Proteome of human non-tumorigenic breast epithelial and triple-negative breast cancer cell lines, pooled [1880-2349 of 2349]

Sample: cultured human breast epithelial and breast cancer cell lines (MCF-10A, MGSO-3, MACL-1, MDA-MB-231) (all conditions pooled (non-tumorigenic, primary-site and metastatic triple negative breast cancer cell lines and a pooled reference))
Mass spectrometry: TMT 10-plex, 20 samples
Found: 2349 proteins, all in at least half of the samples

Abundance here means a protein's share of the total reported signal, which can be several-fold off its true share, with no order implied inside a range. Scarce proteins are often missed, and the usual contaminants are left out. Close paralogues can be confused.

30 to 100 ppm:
ABHD6 – Monoacylglycerol lipase ABHD6
ACOX1 – Peroxisomal acyl-coenzyme A oxidase 1
ACSL5 – Long-chain-fatty-acid--CoA ligase 5
ADAM10 – Disintegrin and metalloproteinase domain-containing protein 10
ADNP – Activity-dependent neuroprotector homeobox protein
AGO2 – Protein argonaute-2
AIP – AH receptor-interacting protein
AKR7A2/AKR7L – Aflatoxin B1 aldehyde reductase member 2
ANK3 – Ankyrin-3
AP3D1 – AP-3 complex subunit delta-1
ARF6 – ADP-ribosylation factor 6
ARHGEF2 – Rho guanine nucleotide exchange factor 2
ASS1 – Argininosuccinate synthase
ATP6V1H – V-type proton ATPase subunit H
B2M – Beta-2-microglobulin
BABAM1 – BRISC and BRCA1-A complex member 1
BCAP29 – B-cell receptor-associated protein 29
BCCIP – BRCA2 and CDKN1A-interacting protein
BCS1L – Mitochondrial chaperone BCS1
BNIP1 – Vesicle transport protein SEC20
BOD1L1 – Biorientation of chromosomes in cell division protein 1-like 1
BRK1 – Protein BRICK1
CAB39 – Calcium-binding protein 39
CARHSP1 – Calcium-regulated heat-stable protein 1
CARM1 – Histone-arginine methyltransferase CARM1
CASK – Peripheral plasma membrane protein CASK
CBFB – Core-binding factor subunit beta
CCDC178 – Coiled-coil domain-containing protein 178
CCN2 – CCN family member 2
CDIPT – CDP-diacylglycerol--inositol 3-phosphatidyltransferase
CELF1 – CUGBP Elav-like family member 1
CHP1 – Calcineurin B homologous protein 1
CLIC4 – Chloride intracellular channel protein 4
CLPTM1 – Putative lipid scramblase CLPTM1
CNP – 2',3'-cyclic-nucleotide 3'-phosphodiesterase
COPS3 – COP9 signalosome complex subunit 3
COPS5 – COP9 signalosome complex subunit 5
COQ7 – NADPH-dependent 3-demethoxyubiquinone 3-hydroxylase, mitochondrial
CPSF1 – Cleavage and polyadenylation specificity factor subunit 1
CRNKL1 – Crooked neck-like protein 1
CSNK1E/CSNK1D – Casein kinase I isoform epsilon
CTCF/CTCFL – Transcriptional repressor CTCF
CTSB – Cathepsin B
CUL4B – Cullin-4B
DDAH1 – N(G),N(G)-dimethylarginine dimethylaminohydrolase 1
DHRS9 – Dehydrogenase/reductase SDR family member 9
DNAJC10 – DnaJ homolog subfamily C member 10
DNAJC13 – DnaJ homolog subfamily C member 13
DNPH1 – 5-hydroxymethyl-dUMP N-hydrolase
ELAC2 – Zinc phosphodiesterase ELAC protein 2
EMC8 – ER membrane protein complex subunit 8
ENDOG – Endonuclease G, mitochondrial
ERBIN – Erbin
ESF1 – ESF1 homolog
EXOSC7 – Exosome complex component RRP42
FAM3C – Protein FAM3C
FAM50A – Protein FAM50A
FAM91A1 – Protein FAM91A1
FAT1 – Protocadherin Fat 1
FDPS – Farnesyl pyrophosphate synthase
FERMT2 – Fermitin family homolog 2
FN1 – Fibronectin
GFM2 – Ribosome-releasing factor 2, mitochondrial
GNG5 – Guanine nucleotide-binding protein G(I)/G(S)/G(O) subunit gamma-5
GNL3L – Guanine nucleotide-binding protein-like 3-like protein
GPS1 – COP9 signalosome complex subunit 1
GRWD1 – Glutamate-rich WD repeat-containing protein 1
GSR – Glutathione reductase, mitochondrial
GSTM5/GSTM1 – Glutathione S-transferase Mu 5
GTF2E2 – Transcription initiation factor IIE subunit beta
HDAC2 – Histone deacetylase 2
HDHD5 – Haloacid dehalogenase-like hydrolase domain-containing 5
HINT1 – Adenosine 5'-monophosphoramidase HINT1
HSPA14 – Heat shock 70 kDa protein 14
HSPBP1 – Hsp70-binding protein 1
HSPG2 – Basement membrane-specific heparan sulfate proteoglycan core protein
HTRA1 – Serine protease HTRA1
ILKAP – Integrin-linked kinase-associated serine/threonine phosphatase 2C
IQGAP3 – Ras GTPase-activating-like protein IQGAP3
IRF2BPL – Probable E3 ubiquitin-protein ligase IRF2BPL
IST1 – IST1 homolog
IVD – Isovaleryl-CoA dehydrogenase, mitochondrial
IWS1 – Protein IWS1 homolog
KCMF1 – E3 ubiquitin-protein ligase KCMF1
KLC2 – Kinesin light chain 2
KPNA6/KPNA1/KPNA5 – Importin subunit alpha-7
LARP4B – La-related protein 4B
LBR – Delta(14)-sterol reductase LBR
LSM3 – U6 snRNA-associated Sm-like protein LSm3
LSS – Lanosterol synthase
LUC7L – Putative RNA-binding protein Luc7-like 1
LYPD3 – Ly6/PLAUR domain-containing protein 3
MARK2/MARK3/MARK1 – Serine/threonine-protein kinase MARK2
MAVS – Mitochondrial antiviral-signaling protein
MCU – Calcium uniporter protein, mitochondrial
MEA1 – Male-enhanced antigen 1
METAP1 – Methionine aminopeptidase 1
MFN1/MFN2 – Mitofusin-1
MIF – Macrophage migration inhibitory factor
MMTAG2 – Multiple myeloma tumor-associated protein 2
MPZL2 – Myelin protein zero-like protein 2
MRPL13 – Large ribosomal subunit protein uL13m
MRPL22 – Large ribosomal subunit protein uL22m
MRPL24 – Large ribosomal subunit protein uL24m
MRPL47 – Large ribosomal subunit protein uL29m
MRPL57 – Large ribosomal subunit protein mL63
MRPS16 – Small ribosomal subunit protein bS16m
MRPS31 – Small ribosomal subunit protein mS31
MTPN – Myotrophin
MTX1 – Metaxin-1
MYADM – Myeloid-associated differentiation marker
MYCBP – c-Myc-binding protein
MYG1 – MYG1 exonuclease
MYH7B – Myosin-7B
MYO1D – Unconventional myosin-Id
MYO6 – Unconventional myosin-VI
NDUFB9 – NADH dehydrogenase [ubiquinone] 1 beta subcomplex subunit 9
NFU1 – NFU1 iron-sulfur cluster scaffold homolog, mitochondrial
NGDN – Neuroguidin
NOL10 – Nucleolar protein 10
NPTN – Neuroplastin
NUP160 – Nuclear pore complex protein Nup160
OSBPL8 – Oxysterol-binding protein-related protein 8
OSTF1 – Osteoclast-stimulating factor 1
OTUD6B – Deubiquitinase OTUD6B
P3H1 – Prolyl 3-hydroxylase 1
PAFAH1B2 – Platelet-activating factor acetylhydrolase IB subunit alpha2
PAIP2 – Polyadenylate-binding protein-interacting protein 2
PAM16 – Mitochondrial import inner membrane translocase subunit TIM16
PCCB – Propionyl-CoA carboxylase beta chain, mitochondrial
PCNT – Pericentrin
PDHX – Pyruvate dehydrogenase protein X component, mitochondrial
PDXK – Pyridoxal kinase
PGLS – 6-phosphogluconolactonase
PHF6 – PHD finger protein 6
PHLDA3 – Pleckstrin homology-like domain family A member 3
PI4K2A – Phosphatidylinositol 4-kinase type 2-alpha
PICALM – Phosphatidylinositol-binding clathrin assembly protein
PIP4K2C – Phosphatidylinositol 5-phosphate 4-kinase type-2 gamma
POLD2 – DNA polymerase delta subunit 2
POLR2C – DNA-directed RNA polymerase II subunit RPB3
PPIH – Peptidyl-prolyl cis-trans isomerase H
PPIL1 – Peptidyl-prolyl cis-trans isomerase-like 1
PPM1A/PPM1B – Protein phosphatase 1A
PPP1CB – Serine/threonine-protein phosphatase PP1-beta catalytic subunit
PQBP1 – Polyglutamine-binding protein 1
PRKCA – Protein kinase C alpha type
PROM2 – Prominin-2
PSAT1 – Phosphoserine aminotransferase
PTBP3 – Polypyrimidine tract-binding protein 3
PTP4A2/PTP4A1 – Protein tyrosine phosphatase type IVA 2
PTPA – Serine/threonine-protein phosphatase 2A activator
PWP1 – Periodic tryptophan protein 1 homolog
RABEP1 – Rab GTPase-binding effector protein 1
RANBP3 – Ran-binding protein 3
RBM5 – RNA-binding protein 5
RBMS1/RBMS2/RBMS3 – RNA-binding motif, single-stranded-interacting protein 1
RCL1 – RNA 3'-terminal phosphate cyclase-like protein
RGS10 – Regulator of G-protein signaling 10
RHOC – Rho-related GTP-binding protein RhoC
RIF1 – Telomere-associated protein RIF1
RIOX2 – Ribosomal oxygenase 2
RNH1 – Ribonuclease inhibitor
RPA3 – Replication protein A 14 kDa subunit
RPL36AL – Ribosomal protein eL42-like
RRP1 – Ribosomal RNA processing protein 1 homolog A
RRP1B – Ribosomal RNA processing protein 1 homolog B
SAA1/SAA2 – Serum amyloid A-1 protein
SAFB2 – Scaffold attachment factor B2
SCAMP2 – Secretory carrier-associated membrane protein 2
SDC4 – Syndecan-4
SEC24A – Protein transport protein Sec24A
SEC24C – Protein transport protein Sec24C
SEL1L – Protein sel-1 homolog 1
SETD3 – Actin-histidine N-methyltransferase
SF3B5 – Splicing factor 3B subunit 5
SKIC8 – Superkiller complex protein 8
SLC25A13 – Electrogenic aspartate/glutamate antiporter SLC25A13, mitochondrial
SLC25A22/SLC25A18 – Mitochondrial glutamate carrier 1
SLC44A1 – Choline transporter-like protein 1
SLC4A7 – Sodium bicarbonate cotransporter 3
SLK – STE20-like serine/threonine-protein kinase
SMARCD2/SMARCD3 – SWI/SNF-related matrix-associated actin-dependent regulator of chromatin subfamily D member 2
SNRPA – U1 small nuclear ribonucleoprotein A
SNTB2 – Beta-2-syntrophin
SORD – Sorbitol dehydrogenase
SPTLC1 – Serine palmitoyltransferase 1
SRPK1/SRPK2 – SRSF protein kinase 1
STK3/STK4 – Serine/threonine-protein kinase 3
STOM – Stomatin
STRN – Striatin
STX8 – Syntaxin-8
SWAP70 – Switch-associated protein 70
SYAP1 – Synapse-associated protein 1
TBL1XR1/TBL1X/TBL1Y – F-box-like/WD repeat-containing protein TBL1XR1
THOC5 – THO complex subunit 5
THOC7 – THO complex subunit 7
THYN1 – Thymocyte nuclear protein 1
TMEM106B – Transmembrane protein 106B
TMEM245 – Transmembrane protein 245
TMEM97 – Sigma intracellular receptor 2
TNPO2 – Transportin-2
TOLLIP – Toll-interacting protein
TOMM20 – Mitochondrial import receptor subunit TOM20 homolog
TOMM5 – Mitochondrial import receptor subunit TOM5 homolog
TP53 – Cellular tumor antigen p53
TRIM25 – E3 ubiquitin/ISG15 ligase TRIM25
TRNT1 – CCA tRNA nucleotidyltransferase 1, mitochondrial
USP47 – Ubiquitin carboxyl-terminal hydrolase 47
UTP14A – U3 small nucleolar RNA-associated protein 14 homolog A
UTP20 – Small subunit processome component 20 homolog
WDR3 – WD repeat-containing protein 3
WRNIP1 – ATPase WRNIP1
YIPF5 – Protein YIPF5
ZC3H18 – Zinc finger CCCH domain-containing protein 18
ZC3HAV1 – Zinc finger CCCH-type antiviral protein 1
ZPR1 – Zinc finger protein ZPR1

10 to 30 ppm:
ABLIM1 – Actin-binding LIM protein 1
ACO1 – Cytoplasmic aconitate hydratase
ACSF2 – Medium-chain acyl-CoA ligase ACSF2, mitochondrial
ACTR1B – Beta-centractin
AK4 – Adenylate kinase 4, mitochondrial
AKR1C1/AKR1C2 – Aldo-keto reductase family 1 member C1
ALDH3A1 – Aldehyde dehydrogenase, dimeric NADP-preferring
ALOX5 – Polyunsaturated fatty acid 5-lipoxygenase
ANKHD1 – Ankyrin repeat and KH domain-containing protein 1
APOO – MICOS complex subunit MIC26
APRT – Adenine phosphoribosyltransferase
ARFGAP2 – ADP-ribosylation factor GTPase-activating protein 2
ARHGAP1 – Rho GTPase-activating protein 1
ARHGAP17 – Rho GTPase-activating protein 17
ARL3 – ADP-ribosylation factor-like protein 3
ATP6V0C – V-type proton ATPase 16 kDa proteolipid subunit c
ATP6V1D – V-type proton ATPase subunit D
BAD – Bcl2-associated agonist of cell death
BAIAP2L1 – BAR/IMD domain-containing adapter protein 2-like 1
BID – BH3-interacting domain death agonist
BRD3 – Bromodomain-containing protein 3
BRI3BP/ARHGEF17 – BRI3-binding protein
BUD31 – Protein BUD31 homolog
C12orf57 – Protein C10
CBX1 – Chromobox protein homolog 1
CCDC137 – Coiled-coil domain-containing protein 137
CDC40 – Pre-mRNA-processing factor 17
CDK2AP1/CDK2AP2 – Cyclin-dependent kinase 2-associated protein 1
CERS2 – Ceramide synthase 2
CHCHD2/CHCHD2P9 – Coiled-coil-helix-coiled-coil-helix domain-containing protein 2
CIT – Citron Rho-interacting kinase
CKS1B – Cyclin-dependent kinases regulatory subunit 1
CLASP1 – CLIP-associating protein 1
COA3 – Cytochrome c oxidase assembly factor 3 homolog, mitochondrial
COL12A1 – Collagen alpha-1(XII) chain
COQ9 – Ubiquinone biosynthesis protein COQ9, mitochondrial
COX15 – Heme A synthase COX15
CPSF2 – Cleavage and polyadenylation specificity factor subunit 2
CPT1A – Carnitine O-palmitoyltransferase 1, liver isoform
CRK – Adapter molecule crk
CUX1 – Protein CASP
CZIB – CXXC motif containing zinc binding protein
DBI – Acyl-CoA-binding protein
DCAF13 – DDB1- and CUL4-associated factor 13
DCPS – m7GpppX diphosphatase
DCTPP1 – dCTP pyrophosphatase 1
DDX24 – ATP-dependent RNA helicase DDX24
DDX55 – ATP-dependent RNA helicase DDX55
DEGS1 – Sphingolipid delta(4)-desaturase DES1
DENR – Density-regulated protein
DHX29 – ATP-dependent RNA helicase DHX29
DNAJC11 – DnaJ homolog subfamily C member 11
DST – Dystonin
DTD1 – D-aminoacyl-tRNA deacylase 1
ECPAS – Proteasome adapter and scaffold protein ECM29
EEF1A2 – Elongation factor 1-alpha 2
EIF2B1 – Translation initiation factor eIF2B subunit alpha
EIF2B5 – Translation initiation factor eIF2B subunit epsilon
EIF4EBP1 – Eukaryotic translation initiation factor 4E-binding protein 1
ELOA – Elongin-A
EMC10 – ER membrane protein complex subunit 10
ESRP1 – Epithelial splicing regulatory protein 1
EVPL – Envoplakin
FAM107B – Protein FAM107B
FAM114A1 – Protein NOXP20
FAM162A – Protein FAM162A
FTH1 – Ferritin heavy chain
GABPB1/GABPB2 – GA-binding protein subunit beta-1
GGH – Gamma-glutamyl hydrolase
GNA13 – Guanine nucleotide-binding protein subunit alpha-13
GNE – Bifunctional UDP-N-acetylglucosamine 2-epimerase/N-acetylmannosamine kinase
GOLGA7/GOLGA7B – Golgin subfamily A member 7
GOPC – Golgi-associated PDZ and coiled-coil motif-containing protein
GSK3B/GSK3A – Glycogen synthase kinase-3 beta
HACD2 – Very-long-chain (3R)-3-hydroxyacyl-CoA dehydratase 2
HEXA – Beta-hexosaminidase subunit alpha
HIBCH – 3-hydroxyisobutyryl-CoA hydrolase, mitochondrial
HMG20A – High mobility group protein 20A
HPCAL1 – Hippocalcin-like protein 1
HRAS – GTPase HRas
IER3IP1 – Immediate early response 3-interacting protein 1
IFI16 – Gamma-interferon-inducible protein 16
INCENP – Inner centromere protein
IRS1 – Insulin receptor substrate 1
ISG15 – Ubiquitin-like protein ISG15
KIAA1217 – Sickle tail protein homolog
KIDINS220 – Kinase D-interacting substrate of 220 kDa
KIF2C – Kinesin-like protein KIF2C
KYNU – Kynureninase
LAMB1 – Laminin subunit beta-1
LAMB3 – Laminin subunit beta-3
LAMP2 – Lysosome-associated membrane glycoprotein 2
LIMS1 – LIM and senescent cell antigen-like-containing domain protein 1
LPP – Lipoma-preferred partner
LSG1 – Large subunit GTPase 1 homolog
LSM14A – Protein LSM14 homolog A
LSM4 – U6 snRNA-associated Sm-like protein LSm4
MAN2B1 – Lysosomal alpha-mannosidase
MAP7D1 – MAP7 domain-containing protein 1
MCCC1 – Methylcrotonoyl-CoA carboxylase subunit alpha, mitochondrial
MCFD2 – Multiple coagulation factor deficiency protein 2
MCRIP1 – Mapk-regulated corepressor-interacting protein 1
MFF – Mitochondrial fission factor
MIA3 – Transport and Golgi organization protein 1 homolog
MORF4L1 – Mortality factor 4-like protein 1
MPST – 3-mercaptopyruvate sulfurtransferase
MRM3 – rRNA methyltransferase 3, mitochondrial
MRPL38 – Large ribosomal subunit protein mL38
MRPL48 – Large ribosomal subunit protein mL48
MRPL9 – Large ribosomal subunit protein bL9m
MRPS25 – Small ribosomal subunit protein mS25
MYLK – Myosin light chain kinase, smooth muscle
NAA25 – N-alpha-acetyltransferase 25, NatB auxiliary subunit
NAA50 – N-alpha-acetyltransferase 50
NADK2 – NAD kinase 2, mitochondrial
NCAPG – Condensin complex subunit 3
NCOR2 – Nuclear receptor corepressor 2
NDC1 – Nucleoporin NDC1
NDUFA12 – NADH dehydrogenase [ubiquinone] 1 alpha subcomplex subunit 12
NEDD4L – E3 ubiquitin-protein ligase NEDD4-like
NIT2 – Omega-amidase NIT2
NKRF – NF-kappa-B-repressing factor
NOC4L – Nucleolar complex protein 4 homolog
NOP53 – Ribosome biogenesis protein NOP53
NOP9 – Nucleolar protein 9
NQO1 – NAD(P)H dehydrogenase [quinone] 1
NR2F2/NR2F1 – COUP transcription factor 2
NUP107 – Nuclear pore complex protein Nup107
NUP133 – Nuclear pore complex protein Nup133
NUP42 – Nucleoporin NUP42
NUP43 – Nucleoporin Nup43
NXN – Nucleoredoxin
OPTN – Optineurin
ORMDL2/ORMDL1 – ORM1-like protein 2
PAK4 – Serine/threonine-protein kinase PAK 4
PDP1 – [Pyruvate dehydrogenase [acetyl-transferring]]-phosphatase 1, mitochondrial
PDS5A – Sister chromatid cohesion protein PDS5 homolog A
PELO – Protein pelota homolog
PELP1 – Proline-, glutamic acid- and leucine-rich protein 1
PHF3 – PHD finger protein 3
PLXNA1/PLXNA3 – Plexin-A1
POLE4 – DNA polymerase epsilon subunit 4
POLR2A – DNA-directed RNA polymerase II subunit RPB1
POLR2B – DNA-directed RNA polymerase II subunit RPB2
PPP2R5D – Serine/threonine-protein phosphatase 2A 56 kDa regulatory subunit delta isoform
PRC1 – Protein regulator of cytokinesis 1
PREP – Prolyl endopeptidase
PRKAA1 – 5'-AMP-activated protein kinase catalytic subunit alpha-1
PRPF38A – Pre-mRNA-splicing factor 38A
PSMD9 – 26S proteasome non-ATPase regulatory subunit 9
PTGES2 – Prostaglandin E synthase 2
PTK7 – Inactive tyrosine-protein kinase 7
PUM1 – Pumilio homolog 1
QDPR – Dihydropteridine reductase
RAB3D – Ras-related protein Rab-3D
RAB4B/RAB4A – Ras-related protein Rab-4B
RASA3 – Ras GTPase-activating protein 3
RBBP5 – Retinoblastoma-binding protein 5
RBM10 – RNA-binding protein 10
RDH11 – Retinol dehydrogenase 11
RDH13 – Retinol dehydrogenase 13
RHOT1 – Mitochondrial Rho GTPase 1
RIC8A/RIC8B – Chaperone Ric-8A
RMDN1 – Regulator of microtubule dynamics protein 1
RNF20/RNF40 – E3 ubiquitin-protein ligase BRE1A
RPA2 – Replication protein A 32 kDa subunit
RPL22L1 – Ribosomal protein eL22-like
RPRD2 – Regulation of nuclear pre-mRNA domain-containing protein 2
RRM2/RRM2B – Ribonucleoside-diphosphate reductase subunit M2
RUFY1 – RUN and FYVE domain-containing protein 1
RWDD4 – RWD domain-containing protein 4
SART3 – Spliceosome associated factor 3, U4/U6 recycling protein
SCAF11 – Protein SCAF11
SCPEP1 – Retinoid-inducible serine carboxypeptidase
SCRN1 – Secernin-1
SDAD1 – Protein SDA1 homolog
SEC23A – Protein transport protein Sec23A
SEC24B – Protein transport protein Sec24B
SH3GLB2 – Endophilin-B2
SIGMAR1 – Sigma non-opioid intracellular receptor 1
SLC25A4 – ADP/ATP translocase 1
SLTM – SAFB-like transcription modulator
SNAP23 – Synaptosomal-associated protein 23
SNCG – Gamma-synuclein
SPC24 – Kinetochore protein Spc24
STAG1 – Cohesin subunit SA-1
STARD9/KIF13B/KIF16B/… – StAR-related lipid transfer protein 9
STEEP1 – STING ER exit protein
STX5 – Syntaxin-5
STX7 – Syntaxin-7
STXBP3 – Syntaxin-binding protein 3
SUPV3L1 – ATP-dependent RNA helicase SUPV3L1, mitochondrial
TAP2 – Antigen peptide transporter 2
TGFB1I1 – Transforming growth factor beta-1-induced transcript 1 protein
THOC6 – THO complex subunit 6
THUMPD1 – THUMP domain-containing protein 1
TJAP1 – Tight junction-associated protein 1
TMEM205 – Transmembrane protein 205
TRIOBP – TRIO and F-actin-binding protein
TRIP12 – E3 ubiquitin-protein ligase TRIP12
TRMT6 – tRNA (adenine(58)-N(1))-methyltransferase non-catalytic subunit TRM6
TSFM – Elongation factor Ts, mitochondrial
TUBG1/TUBG2 – Tubulin gamma-1 chain
TUBGCP2 – Gamma-tubulin complex component 2
UBE2V1 – Ubiquitin-conjugating enzyme E2 variant 1
UBQLN2 – Ubiquilin-2
UPK1B – Uroplakin-1b
UQCC2 – Ubiquinol-cytochrome c reductase complex assembly factor 2
USF1/USF2 – Upstream stimulatory factor 1
USP10 – Ubiquitin carboxyl-terminal hydrolase 10
VPS25 – Vacuolar protein-sorting-associated protein 25
WASF2 – Actin-binding protein WASF2
ZC3H11A – Zinc finger CCCH domain-containing protein 11A
ZFR – Zinc finger RNA-binding protein
ZMYND8 – MYND-type zinc finger-containing chromatin reader ZMYND8

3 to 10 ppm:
ARFGEF2 – Brefeldin A-inhibited guanine nucleotide-exchange protein 2
BCAT2 – Branched-chain-amino-acid aminotransferase, mitochondrial
BTAF1 – TATA-binding protein-associated factor 172
CLIC6 – Chloride intracellular channel protein 6
EMSY – BRCA2-interacting transcriptional repressor EMSY
EXOC4 – Exocyst complex component 4
GBP1/GBP3/GBP2 – Guanylate-binding protein 1
GOLT1B – Vesicle transport protein GOT1B
HMGA2 – High mobility group protein HMGI-C
KANK2 – KN motif and ankyrin repeat domain-containing protein 2
MAP7 – Ensconsin
MBP – Myelin basic protein
MGMT – Methylated-DNA--protein-cysteine methyltransferase
MRPL4 – Large ribosomal subunit protein uL4m
MRPL44 – Large ribosomal subunit protein mL44
NUP50 – Nuclear pore complex protein Nup50
PHC3/PHC2 – Polyhomeotic-like protein 3
PIR – Pirin
PLOD2 – Procollagen-lysine,2-oxoglutarate 5-dioxygenase 2
POLE3 – DNA polymerase epsilon subunit 3
POLR2F – DNA-directed RNA polymerases I, II, and III subunit RPABC2
PPIE – Peptidyl-prolyl cis-trans isomerase E
PPP1R9B – Neurabin-2
RHOG – Rho-related GTP-binding protein RhoG
RMDN3 – Regulator of microtubule dynamics protein 3
RNF214 – RING finger protein 214
RRAGA/RRAGB – Ras-related GTP-binding protein A
RRP7A/RRP7BP – Ribosomal RNA-processing protein 7 homolog A
RUFY2 – RUN and FYVE domain-containing protein 2
SEPTIN10 – Septin-10
SH3KBP1 – SH3 domain-containing kinase-binding protein 1
SLC39A7 – Zinc transporter SLC39A7
SMNDC1 – Survival of motor neuron-related-splicing factor 30
TGOLN2 – Trans-Golgi network integral membrane protein 2
UTP4 – U3 small nucleolar RNA-associated protein 4 homolog

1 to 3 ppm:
GPHN – Gephyrin
GTPBP3 – 5-taurinomethyluridine-[tRNA] synthase subunit GTPB3, mitochondrial
PCBD1 – Pterin-4-alpha-carbinolamine dehydratase